Title: Lung proteins in elderly versus juvenile female rhesus macaques

Lung tissue from elderly female rhesus macaques, aged 23 to 27 years, was compared with lung from juveniles aged about 3 years. The samples belong to a broad proteomic study of tissue aging in this primate. Proteins were quantified by label-free DIA mass spectrometry.

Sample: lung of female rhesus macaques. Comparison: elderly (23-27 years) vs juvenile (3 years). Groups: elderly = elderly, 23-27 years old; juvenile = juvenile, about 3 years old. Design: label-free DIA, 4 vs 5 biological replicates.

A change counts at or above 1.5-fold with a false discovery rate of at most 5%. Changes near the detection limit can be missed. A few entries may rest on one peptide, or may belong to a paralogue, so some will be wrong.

Of 6161 proteins tested, 24 were higher and 1 lower in “elderly” than in “juvenile”.

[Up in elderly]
* APCS – Pentraxin family member [F7H1V9] | 15×, 4/4 agree
* WISP2 – CCN family member 5 [G7N4S0] | 6.6×, 4/4 agree
* HTRA1 – Serine protease HTRA1 [H9FX91] | 4.6×, 4/4 agree
* COL8A1 – Collagen type VIII alpha 1 chain [F7H1M7] | 4.6×, 4/4 agree
* TIMP3 – Metalloproteinase inhibitor 3 [G1K371] | 4.1×, 4/4 agree
* FITM2 – Fat storage-inducing transmembrane protein 2 [F7HI34] | 3.4×, 3/3 agree
* BGN – Biglycan [F7ESZ3] | 3.1×, 4/4 agree
* HPX – Hemopexin [F7C9A4] | 2.8×, 4/4 agree
* EGK_11564 – Inter-alpha-trypsin inhibitor heavy chain 4 [G7ML30] | 2.8×, 4/4 agree
* GC – Vitamin D-binding protein [F6WR34] | 2.6×, 4/4 agree
* CP – Ceruloplasmin [F7GFB4] | 2.6×, 4/4 agree
* F7AX91 | 2.6×, 4/4 agree
* CLU – Clusterin [F6S885] | 2.5×, 4/4 agree
* ITIH4 – Inter-alpha-trypsin inhibitor heavy chain 4 [A0A1D5QYD0] | 2.4×, 4/4 agree
* FBLN2 – Fibulin-2 [F6UHI1] | 2.3×, 4/4 agree
* VTN – Vitronectin [F6SSW9] | 2.3×, 4/4 agree
* GM2A – Ganglioside GM2 activator [A0A1D5RJB7] | 2.1×, 4/4 agree
* C1QC – Complement C1q C chain [F7HEL0] | 2.1×, 4/4 agree
* AMBP – Protein AMBP [F6UQI4] | 2×, 4/4 agree
* C5 – Complement C5 [F7GHV1] | 2×, 4/4 agree
* ECM1 – Extracellular matrix protein 1 [F7H532] | 2×, 4/4 agree
* UCHL1 – Ubiquitin carboxyl-terminal hydrolase [A0A1D5RBB0] | 1.9×, 4/4 agree
* SERPINF2 – Serpin family F member 2 [A0A1D5Q727] | 1.7×, 4/4 agree
* HLA-DMB – HLA class II histocompatibility antigen, DM beta chain [A0A1D5R396] | 1.7×, 4/4 agree

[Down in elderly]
* EGK_04932 – Collagen alpha-3(VI) chain [G7N991] | 2.3×, 4/4 agree

Serum amyloid P component rises most strongly. Its increase is accompanied by extracellular matrix and matrix-remodelling proteins: HTRA1, TIMP3, biglycan, fibulin-2, collagen VIII and WISP2. Several plasma and complement proteins (hemopexin, vitronectin, clusterin, ceruloplasmin, vitamin D-binding protein, inter-alpha-trypsin inhibitor heavy chain 4, C1q and C5) are also higher, consistent with matrix and plasma-protein accumulation in the aging lung.